# Sus scrofa CEND1 (Cell cycle exit and neuronal differentiation protein 1) [Q29026]

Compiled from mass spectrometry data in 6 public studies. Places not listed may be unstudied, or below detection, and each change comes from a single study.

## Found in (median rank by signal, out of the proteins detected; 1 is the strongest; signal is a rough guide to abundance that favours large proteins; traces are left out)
retina [#220 of 630 (2 studies, 180 to 250)]
caudate nucleus [#620 of 5100 (1 study)]
cerebral cortex [#640 of 4600 (1 study)]
right atrium [#1500 of 5200 (1 study)]
WSL cells [#1600 of 3600 (1 study)]
left atrium [#2100 of 5200 (1 study)]
heart left ventricle [#2100 of 3500 (1 study)]
right ventricle [#3500 of 5000 (1 study)]

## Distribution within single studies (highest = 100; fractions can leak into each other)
right atrium 100, left atrium 56, left ventricle 12, right ventricle 10

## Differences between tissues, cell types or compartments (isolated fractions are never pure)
left atrium vs left ventricle [heart tissue biopsies of pigs]: 4.7-fold higher (n=3)
right atrium vs right ventricle [heart tissue biopsies of pigs]: 8-fold higher (n=3)